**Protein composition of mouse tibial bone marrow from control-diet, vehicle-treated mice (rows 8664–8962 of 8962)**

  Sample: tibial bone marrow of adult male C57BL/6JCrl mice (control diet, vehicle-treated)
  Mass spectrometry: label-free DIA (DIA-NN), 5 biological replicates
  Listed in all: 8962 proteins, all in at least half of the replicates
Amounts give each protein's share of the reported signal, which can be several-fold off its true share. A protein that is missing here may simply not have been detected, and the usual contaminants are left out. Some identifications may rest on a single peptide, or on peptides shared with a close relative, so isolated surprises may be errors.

| symbol | description | share (ppm) | found in |
| --- | --- | --- | --- |
| Spsb2 | SPRY domain-containing SOCS box protein 2 | 0.17 | 5/5 |
| Dcaf15 | DDB1- and CUL4-associated factor 15 | 0.17 | 3/5 |
| Poc1b | POC1 centriolar protein homolog B | 0.17 | 5/5 |
| Zfp41 | Zinc finger protein 41 | 0.17 | 4/5 |
| Clcn5 | H(+)/Cl(-) exchange transporter 5 | 0.17 | 5/5 |
| Rab6b | Ras-related protein Rab-6B | 0.17 | 4/5 |
| Dbndd2 | Dysbindin domain-containing protein 2 | 0.17 | 3/5 |
| Cgnl1 | Cingulin-like protein 1 | 0.17 | 5/5 |
| Gna14 | Guanine nucleotide-binding protein subunit alpha-14 | 0.17 | 3/5 |
| Zcchc7 | Zinc finger CCHC domain-containing protein 7 | 0.17 | 3/5 |
| Fkbp1b | Peptidyl-prolyl cis-trans isomerase FKBP1B | 0.17 | 5/5 |
| Rhbdd1 | Rhomboid-related protein 4 | 0.17 | 3/5 |
| Polrmt | DNA-directed RNA polymerase, mitochondrial | 0.17 | 5/5 |
| Mmp14 | Matrix metalloproteinase-14 | 0.17 | 4/5 |
| Rad54b | DNA repair and recombination protein RAD54B | 0.17 | 5/5 |
| Laptm5 | Lysosomal-associated transmembrane protein 5 | 0.17 | 5/5 |
| Nav1 | Neuron navigator 1 | 0.17 | 5/5 |
| Rassf1 | Ras association domain-containing protein 1 | 0.17 | 3/5 |
| Tcf19 | Transcription factor 19-like protein | 0.17 | 4/5 |
| Igf2bp2 | Insulin-like growth factor 2 mRNA-binding protein 2 | 0.17 | 5/5 |
| Ighv1-18 | Immunoglobulin heavy variable V1-18 | 0.17 | 4/5 |
| Flvcr1 | Choline/ethanolamine transporter FLVCR1 | 0.17 | 5/5 |
| Dhdds | Dehydrodolichyl diphosphate synthase complex subunit Dhdds | 0.17 | 3/5 |
| Slc35d2 | Nucleotide sugar transporter SLC35D2 | 0.16 | 4/5 |
| Nprl2 | GATOR1 complex protein NPRL2 | 0.16 | 3/5 |
| Bcl2l15 | Bcl-2-like protein 15 | 0.16 | 4/5 |
| Bcorl1 | BCL-6 corepressor-like protein 1 | 0.16 | 5/5 |
| Itm2c | Integral membrane protein 2C | 0.16 | 5/5 |
| Ntrk3 | Neurotrophic tyrosine kinase, receptor, type 3 | 0.16 | 5/5 |
| Kdm4b | Lysine-specific demethylase 4B | 0.16 | 5/5 |
| Svep1 | Sushi, von Willebrand factor type A, EGF and pentraxin domain-containing protein 1 | 0.16 | 3/5 |
| Cela1 | Chymotrypsin-like elastase family member 1 | 0.16 | 5/5 |
| Capn15 | Calpain 15 | 0.16 | 5/5 |
| Ighv1-47 | Immunoglobulin heavy variable 1-47 | 0.16 | 4/5 |
| Atg4d | Cysteine protease ATG4D | 0.16 | 5/5 |
| Crebrf | CREB3 regulatory factor | 0.16 | 4/5 |
| Zfp266 | Zinc finger protein 266 | 0.16 | 3/5 |
| Prxl2c | Peroxiredoxin-like 2C | 0.16 | 3/5 |
| Nlrp3 | NACHT, LRR and PYD domains-containing protein 3 | 0.16 | 5/5 |
| COA4 | Cytochrome c oxidase assembly factor 4 homolog, mitochondrial | 0.16 | 4/5 |
| Klhl18 | Kelch-like protein 18 | 0.16 | 5/5 |
| Myo19 | Unconventional myosin-XIX | 0.16 | 3/5 |
| Cdk14 | Cyclin-dependent kinase 14 | 0.16 | 3/5 |
| Slit3 | Slit homolog 3 protein | 0.16 | 3/5 |
| Kmt2e | Inactive histone-lysine N-methyltransferase 2E | 0.16 | 4/5 |
| Cd40 | Tumor necrosis factor receptor superfamily member 5 | 0.16 | 4/5 |
| Igkv3-7 | Immunoglobulin kappa variable 3-7 | 0.16 | 3/5 |
| Gpatch2l | G patch domain-containing protein 2-like | 0.16 | 5/5 |
| Cep164 | Centrosomal protein of 164 kDa | 0.15 | 5/5 |
| Efemp2 | EGF-containing fibulin-like extracellular matrix protein 2 | 0.15 | 5/5 |
| Dmrtc1b | DMRT-like family C1b | 0.15 | 3/5 |
| Casp12 | Caspase-12 | 0.15 | 5/5 |
| Rpusd3 | Mitochondrial mRNA pseudouridine synthase Rpusd3 | 0.15 | 5/5 |
| Mcf2l | Guanine nucleotide exchange factor DBS | 0.15 | 4/5 |
| Mlx | Max-like protein X | 0.15 | 4/5 |
| Cd209d | CD209 antigen-like protein D | 0.15 | 5/5 |
| Snx16 | Sorting nexin-16 | 0.15 | 3/5 |
| Clcn4 | H(+)/Cl(-) exchange transporter 4 | 0.15 | 4/5 |
| Mblac2 | Acyl-coenzyme A thioesterase MBLAC2 | 0.15 | 5/5 |
| Arl4a | ADP-ribosylation factor-like protein 4A | 0.15 | 4/5 |
| Wdr47 | WD repeat-containing protein 47 | 0.15 | 3/5 |
| Ighv1-22 | Immunoglobulin heavy variable 1-22 | 0.15 | 3/5 |
| Pip5k1b | Phosphatidylinositol 4-phosphate 5-kinase type-1 beta | 0.15 | 4/5 |
| Usp40 | Ubiquitin carboxyl-terminal hydrolase 40 | 0.15 | 5/5 |
| Saysd1 | SAYSvFN domain-containing protein 1 | 0.15 | 5/5 |
| Lyrm9 | LYR motif-containing protein 9 | 0.15 | 4/5 |
| Igkv9-123 | Immunoglobulin kappa variable 9-123 | 0.15 | 3/5 |
| Tent5c | Terminal nucleotidyltransferase 5C | 0.15 | 4/5 |
| Oma1 | Metalloendopeptidase OMA1, mitochondrial | 0.15 | 4/5 |
| Kbtbd8 | Kelch repeat and BTB domain-containing protein 8 | 0.15 | 5/5 |
| Ramp1 | Receptor activity-modifying protein 1 | 0.15 | 5/5 |
| Phf11 | PHD finger protein 11 | 0.15 | 5/5 |
| Zgrf1 | 5'-3' DNA helicase ZGRF1 | 0.15 | 5/5 |
| Nol4l | Nucleolar protein 4-like | 0.15 | 3/5 |
| Sgo2a | Shugoshin 2A | 0.15 | 5/5 |
| Gpat4 | Glycerol-3-phosphate acyltransferase 4 | 0.15 | 4/5 |
| Dpf3 | Zinc finger protein DPF3 | 0.15 | 5/5 |
| Lratd2 | LRAT domain containing 1 | 0.14 | 5/5 |
| Tnfrsf26 | Tumor necrosis factor receptor superfamily member 26 | 0.14 | 5/5 |
| Ppm1e | Protein phosphatase 1E | 0.14 | 3/5 |
| Endov | Endonuclease V | 0.14 | 5/5 |
| Selenok | Selenoprotein K | 0.14 | 3/5 |
| Dnmt3b | DNA (cytosine-5-)-methyltransferase | 0.14 | 4/5 |
| Flywch1 | FLYWCH-type zinc finger-containing protein 1 | 0.14 | 5/5 |
| Taf1c | TATA box-binding protein-associated factor RNA polymerase I subunit C | 0.14 | 5/5 |
| Clcn6 | H(+)/Cl(-) exchange transporter 6 | 0.14 | 4/5 |
| Sdhaf4 | Succinate dehydrogenase assembly factor 4, mitochondrial | 0.14 | 5/5 |
| Tmbim1 | Protein lifeguard 3 | 0.14 | 4/5 |
| Znhit3 | Zinc finger HIT domain-containing protein 3 | 0.14 | 3/5 |
| Acss3 | Acyl-CoA synthetase short-chain family member 3, mitochondrial | 0.14 | 5/5 |
| Gtdc1 | tRNA-queuosine alpha-mannosyltransferase | 0.14 | 3/5 |
| Slf1 | SMC5-SMC6 complex localization factor protein 1 | 0.14 | 5/5 |
| Rnf34 | E3 ubiquitin-protein ligase RNF34 | 0.14 | 5/5 |
| Zkscan1 | Zinc finger protein with KRAB and SCAN domains 1 | 0.14 | 4/5 |
| Usp12 | Ubiquitin carboxyl-terminal hydrolase 12 | 0.14 | 4/5 |
| Zfp101 | Zinc finger protein 101 | 0.14 | 3/5 |
| Tysnd1 | Peroxisomal leader peptide-processing protease | 0.14 | 4/5 |
| Cenpj | Centromere protein J | 0.14 | 4/5 |
| Cntnap2 | Contactin-associated protein-like 2 | 0.13 | 3/5 |
| Mtmr4 | Phosphatidylinositol-3,5-bisphosphate 3-phosphatase MTMR4 | 0.13 | 5/5 |
| Slco2a1 | Solute carrier organic anion transporter family member 2A1 | 0.13 | 3/5 |
| Sp4 | Trans-acting transcription factor 4 | 0.13 | 5/5 |
| Fam78a | Protein FAM78A | 0.13 | 3/5 |
| Spidr | DNA repair-scaffolding protein | 0.13 | 4/5 |
| Dnajc15 | DnaJ homolog subfamily C member 15 | 0.13 | 3/5 |
| Fblim1 | Filamin-binding LIM protein 1 | 0.13 | 3/5 |
| Stard8 | StAR-related lipid transfer protein 8 | 0.13 | 3/5 |
| Twnk | Twinkle mtDNA helicase | 0.13 | 5/5 |
| Dnajc30 | DnaJ homolog subfamily C member 30, mitochondrial | 0.13 | 5/5 |
| Znf146 | Zinc finger protein OZF | 0.13 | 5/5 |
| Gata2 | Endothelial transcription factor GATA-2 | 0.13 | 5/5 |
| Satb2 | DNA-binding protein SATB2 | 0.13 | 4/5 |
| Gbp6 | Guanylate-binding protein 6 | 0.13 | 3/5 |
| Sac3d1 | SAC3 domain-containing protein 1 | 0.13 | 5/5 |
| Tepsin | AP-4 complex accessory subunit Tepsin | 0.13 | 4/5 |
| Asah2 | Neutral ceramidase | 0.13 | 3/5 |
| Gpihbp1 | Glycosylphosphatidylinositol-anchored high density lipoprotein-binding protein 1 | 0.13 | 5/5 |
| Fsd1l | FSD1-like protein | 0.13 | 4/5 |
| Gm29394 | Predicted gene 29394 | 0.12 | 4/5 |
| Slc20a1 | Sodium-dependent phosphate transporter 1 | 0.12 | 3/5 |
| Bcl6 | B-cell lymphoma 6 protein homolog | 0.12 | 4/5 |
| Slc39a8 | Metal cation symporter ZIP8 | 0.12 | 3/5 |
| Traip | E3 ubiquitin-protein ligase TRAIP | 0.12 | 4/5 |
| Tnfrsf1b | Tumor necrosis factor receptor superfamily member 1B | 0.12 | 5/5 |
| St6gal1 | Beta-galactoside alpha-2,6-sialyltransferase 1 | 0.12 | 3/5 |
| Casd1 | N-acetylneuraminate (7)9-O-acetyltransferase | 0.12 | 5/5 |
| Srek1ip1 | Protein SREK1IP1 | 0.12 | 5/5 |
| Il4ra | Interleukin 4 receptor, alpha | 0.12 | 3/5 |
| R3hcc1 | R3H and coiled-coil domain-containing protein 1 | 0.12 | 3/5 |
| Neurl3 | E3 ubiquitin-protein ligase NEURL3 | 0.12 | 4/5 |
| Tmem233 | Transmembrane protein 233 | 0.12 | 3/5 |
| Smurf2 | E3 ubiquitin-protein ligase SMURF2 | 0.12 | 5/5 |
| Suv39h2 | Histone-lysine N-methyltransferase SUV39H2 | 0.12 | 4/5 |
| Mul1 | Mitochondrial ubiquitin ligase activator of NFKB 1 | 0.12 | 4/5 |
| Rnf41 | E3 ubiquitin-protein ligase NRDP1 | 0.12 | 5/5 |
| Apex2 | DNA-(apurinic or apyrimidinic site) endonuclease 2 | 0.12 | 3/5 |
| Fbxl3 | F-box/LRR-repeat protein 3 | 0.12 | 3/5 |
| Fam53b | Protein FAM53B | 0.12 | 5/5 |
| Manbal | Protein MANBAL | 0.12 | 4/5 |
| Plscr4 | Phospholipid scramblase 4 | 0.12 | 3/5 |
| Camkmt | Calmodulin-lysine N-methyltransferase | 0.12 | 4/5 |
| Adgra2 | Adhesion G protein-coupled receptor A2 | 0.12 | 5/5 |
| Znf629 | Zinc finger protein 629 | 0.12 | 3/5 |
| Fbxl12 | F-box/LRR-repeat protein 12 | 0.11 | 5/5 |
| Cep83 | Centrosomal protein of 83 kDa | 0.11 | 4/5 |
| Rasal1 | RasGAP-activating-like protein 1 | 0.11 | 5/5 |
| Zrsr2 | U2 small nuclear ribonucleoprotein auxiliary factor 35 kDa subunit-related protein 2 | 0.11 | 3/5 |
| Slx4ip | Protein SLX4IP | 0.11 | 4/5 |
| Nek4 | Serine/threonine-protein kinase Nek4 | 0.11 | 4/5 |
| Rhbdd3 | Rhomboid domain-containing protein 3 | 0.11 | 5/5 |
| Prf1 | Perforin-1 | 0.11 | 4/5 |
| Brwd1 | Bromodomain and WD repeat-containing protein 1 | 0.11 | 5/5 |
| Arid5a | AT-rich interactive domain-containing protein 5A | 0.11 | 5/5 |
| Prr14l | Proline rich 14-like | 0.11 | 4/5 |
| Mybl2 | Myb-related protein B | 0.11 | 5/5 |
| Cpne5/Cpne8 | Copine-5 | 0.11 | 3/5 |
| Abtb1 | Ankyrin repeat and BTB/POZ domain-containing protein 1 | 0.11 | 5/5 |
| Tmem231 | Transmembrane protein 231 | 0.11 | 5/5 |
| Map4k3 | Mitogen-activated protein kinase kinase kinase kinase 3 | 0.11 | 4/5 |
| Senp2 | Sentrin-specific protease 2 | 0.11 | 5/5 |
| Lyrm2 | LYR motif-containing protein 2 | 0.11 | 3/5 |
| Mmadhc | Methylmalonic aciduria (cobalamin deficiency) cblD type, with homocystinuria | 0.11 | 4/5 |
| Mfsd14a | Hippocampus abundant transcript 1 protein | 0.11 | 4/5 |
| Pigl | N-acetylglucosaminyl-phosphatidylinositol de-N-acetylase | 0.11 | 3/5 |
| Rnf146 | E3 ubiquitin-protein ligase RNF146 | 0.11 | 3/5 |
| Mterf4 | Transcription termination factor 4, mitochondrial | 0.11 | 3/5 |
| Ighv1-62-1 | Immunoglobulin heavy variable 1-62-1 | 0.11 | 4/5 |
| Traf3ip1 | TRAF3 interacting protein 1 | 0.11 | 4/5 |
| Ttc17 | Tetratricopeptide repeat protein 17 | 0.11 | 5/5 |
| Castor1 | Cytosolic arginine sensor for mTORC1 subunit 1 | 0.1 | 4/5 |
| Mlip | Muscular LMNA-interacting protein | 0.1 | 3/5 |
| Plk4 | Serine/threonine-protein kinase PLK4 | 0.1 | 3/5 |
| Slc15a3 | Solute carrier family 15 member 3 | 0.1 | 5/5 |
| Ino80d | INO80 complex subunit D | 0.1 | 4/5 |
| Kank4 | KN motif and ankyrin repeat domain-containing protein 4 | 0.1 | 4/5 |
| Mtus1 | Microtubule-associated tumor suppressor 1 homolog | 0.1 | 3/5 |
| Arid5b | AT-rich interactive domain-containing protein 5B | 0.099 | 4/5 |
| Rasgrp3 | RAS, guanyl releasing protein 3 | 0.099 | 3/5 |
| Per1 | Period circadian protein homolog 1 | 0.098 | 3/5 |
| Dennd5b | DENN domain-containing protein 5B | 0.098 | 5/5 |
| Dhx32 | Putative pre-mRNA-splicing factor ATP-dependent RNA helicase DHX32 | 0.097 | 5/5 |
| Itgb3bp | Centromere protein R | 0.097 | 3/5 |
| Rilp | Rab-interacting lysosomal protein | 0.097 | 3/5 |
| Prrx1 | Paired mesoderm homeobox protein 1 | 0.097 | 4/5 |
| Rab3ip | RAB3A interacting protein | 0.096 | 5/5 |
| Tmco3 | Transmembrane and coiled-coil domain-containing protein 3 | 0.096 | 3/5 |
| Syn1 | Synapsin-1 | 0.096 | 4/5 |
| Tek | Angiopoietin-1 receptor | 0.096 | 3/5 |
| 4933434E20Rik | RIKEN cDNA 4933434E20 gene | 0.096 | 3/5 |
| Pdgfb | Platelet-derived growth factor subunit B | 0.095 | 3/5 |
| Klhl5 | Kelch-like 5 | 0.095 | 3/5 |
| Dock9 | Dedicator of cytokinesis 9 | 0.095 | 5/5 |
| Cep290 | Centrosomal protein of 290 kDa | 0.094 | 3/5 |
| Ldaf1 | Lipid droplet assembly factor 1 | 0.094 | 5/5 |
| Pgk2 | Phosphoglycerate kinase 2 | 0.094 | 4/5 |
| Reck | Reversion-inducing cysteine-rich protein with Kazal motifs | 0.094 | 3/5 |
| Crls1 | Cardiolipin synthase (CMP-forming) | 0.093 | 5/5 |
| Rnf149 | E3 ubiquitin-protein ligase RNF149 | 0.093 | 4/5 |
| Fcmr | Immunoglobulin mu Fc receptor | 0.093 | 3/5 |
| Pde3b | cGMP-inhibited 3',5'-cyclic phosphodiesterase 3B | 0.093 | 4/5 |
| Syngap1 | Synaptic Ras GTPase activating protein 1 homolog (rat) | 0.093 | 3/5 |
| Sh3d19 | SH3 domain-containing protein 19 | 0.092 | 5/5 |
| Ccnf | Cyclin-F | 0.091 | 3/5 |
| Fam117b | Protein FAM117B | 0.09 | 4/5 |
| Smpdl3b | Acid sphingomyelinase-like phosphodiesterase 3b | 0.09 | 4/5 |
| Pik3ip1 | Phosphoinositide-3-kinase-interacting protein 1 | 0.09 | 4/5 |
| Irs1 | Insulin receptor substrate 1 | 0.09 | 4/5 |
| Slc35e2a | Solute carrier family 35 member E2A | 0.09 | 5/5 |
| Nudt15 | Nucleotide triphosphate diphosphatase NUDT15 | 0.089 | 3/5 |
| Nopchap1 | NOP protein chaperone 1 | 0.089 | 3/5 |
| Slc36a2 | Proton-coupled amino acid transporter 2 | 0.088 | 3/5 |
| Atraid | All-trans retinoic acid-induced differentiation factor | 0.088 | 4/5 |
| Cep68 | Centrosomal protein of 68 kDa | 0.088 | 4/5 |
| Bdp1 | Transcription factor TFIIIB component B'' homolog | 0.087 | 4/5 |
| Znf428 | Zinc finger protein 428 | 0.086 | 3/5 |
| Foxp4 | Forkhead box protein P4 | 0.086 | 5/5 |
| Nek6 | Serine/threonine-protein kinase Nek6 | 0.085 | 3/5 |
| Thap4 | Peroxynitrite isomerase THAP4 | 0.084 | 5/5 |
| Poli | DNA polymerase iota | 0.084 | 3/5 |
| Ttc28 | Tetratricopeptide repeat protein 28 | 0.083 | 3/5 |
| Miga2 | Mitoguardin 2 | 0.083 | 3/5 |
| Faap100 | Fanconi anemia core complex-associated protein 100 | 0.083 | 4/5 |
| Met | Hepatocyte growth factor receptor | 0.083 | 4/5 |
| Mynn | Myoneurin | 0.082 | 3/5 |
| Rbbp8 | DNA endonuclease RBBP8 | 0.082 | 5/5 |
| Polr3h | DNA-directed RNA polymerase III subunit RPC8 | 0.081 | 3/5 |
| Xylt2 | Xylosyltransferase 2 | 0.08 | 3/5 |
| Reps2 | RalBP1-associated Eps domain-containing protein 2 | 0.08 | 3/5 |
| Pkp4 | Plakophilin-4 | 0.08 | 3/5 |
| Litaf | Lipopolysaccharide-induced tumor necrosis factor-alpha factor homolog | 0.08 | 4/5 |
| Spdl1 | Protein Spindly | 0.079 | 3/5 |
| Usp36 | Ubiquitin carboxyl-terminal hydrolase 36 | 0.079 | 3/5 |
| Ccdc28a | Coiled-coil domain containing 28A | 0.078 | 3/5 |
| Atxn7l1 | Ataxin 7-like 1 | 0.076 | 3/5 |
| Sirt4 | NAD-dependent protein lipoamidase sirtuin-4, mitochondrial | 0.076 | 3/5 |
| Defa20 | Alpha-defensin 20 | 0.076 | 5/5 |
| Zeb1 | Zinc finger E-box-binding homeobox 1 | 0.075 | 3/5 |
| Nek3 | Serine/threonine-protein kinase Nek3 | 0.073 | 3/5 |
| Foxc1 | Forkhead box protein C1 | 0.073 | 3/5 |
| Pitpnm2 | Membrane-associated phosphatidylinositol transfer protein 2 | 0.072 | 3/5 |
| Thnsl1 | Threonine synthase-like 1 | 0.072 | 4/5 |
| Rab30 | Ras-related protein Rab-30 | 0.072 | 3/5 |
| Smim14 | Small integral membrane protein 14 | 0.072 | 5/5 |
| Znf639 | Zinc finger protein 639 | 0.071 | 4/5 |
| Tlr6 | Toll-like receptor 6 | 0.07 | 3/5 |
| F8 | Coagulation factor VIII | 0.07 | 3/5 |
| Med7 | Mediator of RNA polymerase II transcription subunit 7 | 0.07 | 3/5 |
| Hbp1 | HMG box-containing protein 1 | 0.069 | 5/5 |
| Slc67a1 | Solute carrier family 22 member 18 | 0.069 | 3/5 |
| Znf318 | Zinc finger protein 318 | 0.069 | 3/5 |
| Magi3 | Membrane-associated guanylate kinase, WW and PDZ domain-containing protein 3 | 0.069 | 4/5 |
| Reep2 | Receptor expression-enhancing protein 2 | 0.068 | 3/5 |
| Ell2 | RNA polymerase II elongation factor ELL2 | 0.068 | 4/5 |
| Cptp | Ceramide-1-phosphate transfer protein | 0.066 | 3/5 |
| Trip6 | Thyroid receptor-interacting protein 6 | 0.066 | 5/5 |
| Tfb2m | Dimethyladenosine transferase 2, mitochondrial | 0.065 | 4/5 |
| Togaram1 | TOG array regulator of axonemal microtubules protein 1 | 0.065 | 4/5 |
| Zfp189 | Zinc finger protein 189 | 0.064 | 3/5 |
| Sipa1l2 | Signal-induced proliferation-associated 1-like protein 2 | 0.064 | 4/5 |
| Itpripl1 | Inositol 1,4,5-trisphosphate receptor-interacting protein-like 1 | 0.064 | 3/5 |
| Kdelr2 | ER lumen protein-retaining receptor 2 | 0.063 | 3/5 |
| Zfp87 | Zinc finger protein 87 | 0.063 | 3/5 |
| Zbtb21 | Zinc finger and BTB domain containing 21 | 0.062 | 3/5 |
| Mcoln1 | Mucolipin-1 | 0.062 | 4/5 |
| Kirrel1 | Kin of IRRE-like protein 1 | 0.061 | 4/5 |
| Vmn1r59 | Vomeronasal type-1 receptor | 0.06 | 3/5 |
| Mef2a | Myocyte-specific enhancer factor 2A | 0.06 | 3/5 |
| Ltbp3 | Latent-transforming growth factor beta-binding protein 3 | 0.058 | 3/5 |
| Ssh1 | Protein phosphatase Slingshot homolog 1 | 0.057 | 3/5 |
| Crmp1 | Dihydropyrimidinase-related protein 1 | 0.056 | 3/5 |
| Alox12e | Polyunsaturated fatty acid (12S)/(13S)-lipoxygenase, epidermal-type | 0.055 | 3/5 |
| Tchp | Trichoplein keratin filament-binding protein | 0.053 | 3/5 |
| Ighv2-2 | Immunoglobulin heavy variable 2-2 | 0.052 | 3/5 |
| Lmbrd1 | Lysosomal cobalamin transport escort protein LMBD1 | 0.052 | 3/5 |
| Tmem161b | Transmembrane protein 161B | 0.051 | 3/5 |
| Gmcl1 | Germ cell-less protein-like 1 | 0.049 | 3/5 |
| Pja1 | E3 ubiquitin-protein ligase Praja-1 | 0.046 | 3/5 |
| Ift81 | Intraflagellar transport protein 81 homolog | 0.045 | 3/5 |
| Ighv1-15 | Immunoglobulin heavy variable 1-15 | 0.045 | 3/5 |
| Pde4dip | Phosphodiesterase 4D interacting protein (myomegalin) | 0.045 | 3/5 |
| Trem2 | Triggering receptor expressed on myeloid cells 2 | 0.045 | 3/5 |
| Naif1 | Nuclear apoptosis-inducing factor 1 | 0.044 | 4/5 |
| Kctd17 | Potassium channel tetramerisation domain containing 17 | 0.044 | 3/5 |
| Dusp11 | RNA/RNP complex-1-interacting phosphatase | 0.043 | 3/5 |
| Mt2 | Metallothionein-2 | 0.042 | 3/5 |
| Tnfrsf13c | Tumor necrosis factor receptor superfamily member 13C | 0.04 | 3/5 |
| Foxred2 | FAD-dependent oxidoreductase domain-containing protein 2 | 0.037 | 3/5 |
| Zbtb40 | Zinc finger and BTB domain containing 40 | 0.037 | 3/5 |
| Lipc | Hepatic triacylglycerol lipase | 0.036 | 3/5 |
| Ahi1 | Jouberin | 0.036 | 3/5 |
| Tmem132e | Transmembrane protein 132E | 0.035 | 3/5 |
| Rftn2 | Raftlin-2 | 0.033 | 3/5 |
| Lilra6 | Leukocyte immunoglobulin-like receptor, subfamily A (with TM domain), member 6 | 0.031 | 3/5 |
| Znf691 | Zinc finger protein 691 | 0.031 | 3/5 |
| Scai | Protein SCAI | 0.03 | 3/5 |
| R3hdm4 | R3H domain-containing protein 4 | 0.022 | 3/5 |
| Bcdin3d | RNA 5'-monophosphate methyltransferase | 0.022 | 3/5 |
| Gm49391 | Predicted gene, 49391 | 0.022 | 3/5 |
| Sp7 | Transcription factor Sp7 | 0.02 | 3/5 |